## Acox1, Peroxisomal acyl-coenzyme A oxidase 1, Rattus norvegicus

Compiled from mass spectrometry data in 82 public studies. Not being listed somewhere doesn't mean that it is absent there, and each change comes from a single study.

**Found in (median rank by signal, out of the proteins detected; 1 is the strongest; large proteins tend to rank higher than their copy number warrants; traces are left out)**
- liver	no. 280 of 3000 (14 studies, middle half 190 to 410)
- primary hepatocytes	no. 320 of 2200 (1 study)
- kidney	no. 580 of 5100 (5 studies, 310 to 600)
- cultured neuronal cells	no. 710 of 6300 (1 study)
- kidney tubules	no. 800 of 5900 (1 study)
- liver microtissues	no. 310 of 880 (1 study)
- right ventricle	no. 820 of 5300 (1 study)
- glomerulus	no. 920 of 6200 (1 study)
- left ventricle	no. 890 of 5400 (1 study)
- oligodendrocyte precursor cells	no. 750 of 3400 (1 study)
- INS-1 cells	no. 950 of 5000 (1 study)
- neurointermediate lobe of pituitary	no. 1300 of 7400 (2 studies, 690 to 2000)
- Sertoli cells	no. 1100 of 4400 (1 study)
- heart ventricle	no. 750 of 2100 (1 study)
- NR8383 macrophages	no. 600 of 1300 (1 study)
- heart	no. 1100 of 4000 (11 studies, middle half 680 to 1200)
- RCS cells	no. 1000 of 3400 (1 study)
- INS-1 832/13 cells	no. 1000 of 3200 (1 study)
- left atrium	no. 1400 of 5600 (1 study)
- right atrium	no. 1500 of 5700 (1 study)
- ovary	no. 1000 of 2400 (1 study)
- PC12 cells	no. 1300 of 3700 (2 studies, 1000 to 1600)
- cortical neurons	no. 1400 of 4700 (1 study)
- cardiomyocyte-neuron co-culture	no. 1100 of 2500 (1 study)
- spinal cord	no. 1700 of 5500 (4 studies, 1300 to 4500)
- R28 cells	no. 1500 of 4200 (1 study)
- NR8383 cells	no. 1400 of 3700 (2 studies, 550 to 2300)
- astrocytes	no. 1400 of 3700 (1 study)
- frontal cortex	no. 2000 of 6700 (1 study)
- prostate	no. 1600 of 3900 (1 study)
- bone marrow mesenchymal stromal cells	no. 2200 of 7300 (1 study)
- heart left ventricle	no. 1500 of 3300 (4 studies, 580 to 2000)
- cardiomyocytes	no. 1500 of 3000 (3 studies, 700 to 2800)
- lung	no. 2600 of 7600 (2 studies, 2300 to 2900)
- cardiac fibroblasts	no. 1700 of 2800 (1 study)
- trigeminal ganglion	no. 2400 of 4800 (1 study)
- brain	no. 2000 of 3200 (3 studies, 1200 to 3600)
- lateral septum	no. 2200 of 3800 (1 study)
- testis	no. 1900 of 2900 (3 studies, 1800 to 2900)
- hippocampus	no. 2800 of 5600 (2 studies, 2200 to 3300)
- spermatids	no. 2400 of 4200 (1 study)
- thymus	no. 2300 of 3800 (1 study)
- INS-1E cells	no. 4000 of 10000 (1 study)
- cerebral cortex	no. 2600 of 3900 (1 study)
- atrial cardiomyocytes	no. 2800 of 4400 (1 study)
- primitive heart tube	no. 3500 of 7100 (1 study)
- nucleus accumbens	no. 3300 of 5900 (2 studies, 2700 to 4000)
- cerebellum molecular layer	no. 3200 of 5100 (1 study)
- spermatocytes	no. 2900 of 4300 (1 study)
- cerebellar white matter	no. 3400 of 4900 (1 study)
- heart primordium	no. 4200 of 7200 (1 study)

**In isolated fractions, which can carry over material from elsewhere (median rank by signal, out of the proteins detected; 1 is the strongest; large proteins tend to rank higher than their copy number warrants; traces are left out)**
- outer renal cortex, depleted of abundant proteins	no. 260 of 1500 (1 study)
- juxtamedullary renal cortex, depleted of abundant proteins	no. 290 of 1500 (1 study)
- liver, microsomes	no. 750 of 5400 (1 study)
- right ventricle, mitochondria	no. 540 of 2500 (1 study)
- frontal cortex, synaptosomes	no. 1300 of 6700 (1 study)
- L6 myoblasts, membranes	no. 1300 of 6200 (1 study)
- INS-1E cells, membranes	no. 2700 of 9300 (1 study)

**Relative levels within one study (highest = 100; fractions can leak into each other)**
- right ventricle 100, left ventricle 87, left atrium 40, right atrium 35
- liver 100, kidney 67, heart 8, testis 6, down to brain 4
- kidney 100, skeletal muscle 11, testis 9, lung 9
- fractions of INS-1E cells: membranes 100, whole 63, nucleus 24, cytoplasm 7

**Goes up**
- angiotumoroid (tumor cells plus microvascular fragments) vs tumor cell spheroid, in angiotumoroids of primary rat breast tumor cells co-cultured with adipose-derived microvascular fragments in low-attachment culture vs spheroids of primary rat breast tumor cells grown in low-attachment culture: 1.6-fold (n=4)
- iE-DAP with CDX vs iE-DAP alone, in rat alveolar macrophage NR8383 cells: 1.6-fold (n=4)

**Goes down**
- doxorubicin vs saline, in hearts of young Sprague-Dawley rats, males and females pooled: 1.8-fold (n=6)
- thapsigargin 200 nM (16 h) vs untreated, in rat INS-1E insulinoma cells: 1.6-fold (n=2)
- thapsigargin 200 nM (24 h) vs untreated, in rat INS-1E insulinoma cells: 1.7-fold (n=2)
- 3 days of differentiation vs undifferentiated myoblasts, in membrane-enriched fraction of rat L6 myoblast cell line differentiated into myotubes: 1.9-fold (n=3)
- 7-day myotubes vs undifferentiated myoblasts, in membrane-enriched fraction of rat L6 myoblast cell line differentiated into myotubes: 2.8-fold (n=3)
- Torin1 vs untreated, wild type, in rat RCS chondrosarcoma cells: 2.8-fold (n=4)
- Torin1 vs untreated, Fam134a knockout, in rat RCS chondrosarcoma cells: 3.1-fold (n=4)
- Torin1 vs untreated, Fam134a/b/c triple knockout, in rat RCS chondrosarcoma cells: 1.8-fold (n=4)
- Torin1 vs untreated, Tex264 knockout, in rat RCS chondrosarcoma cells: 2.3-fold (n=4)

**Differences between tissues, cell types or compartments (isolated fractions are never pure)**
- brain vs liver, in Rattus norvegicus: 3.9-fold lower (n=3)
- cytoplasm vs total lysate, in Rattus norvegicus INS-1E cells: 14-fold lower (n=3)
- nucleus vs total lysate, in Rattus norvegicus INS-1E cells: 2.7-fold lower (n=3)
- kidney vs lung, in Rattus norvegicus: 16-fold higher (n=8, technical repeats)
- kidney vs liver, in Rattus norvegicus: 2.3-fold lower (n=3)
- left atrium vs left ventricle, in heart tissue of rats: 2.2-fold lower (n=3)
- liver vs brain, in Rattus norvegicus: 23-fold higher (n=8, technical repeats)
- lung vs kidney, in Rattus norvegicus: 12-fold lower (n=4)
- right atrium vs right ventricle, in heart tissue of rats: 2.8-fold lower (n=3)
- leg muscle vs kidney, in Rattus norvegicus: 6.8-fold lower (n=4)
- testis vs liver, both fresh frozen, in Rattus norvegicus: 12-fold lower (n=4)
- testis vs kidney, in Rattus norvegicus: 11-fold lower (n=4)
- testis vs liver, in Rattus norvegicus: 3.1-fold lower (n=3)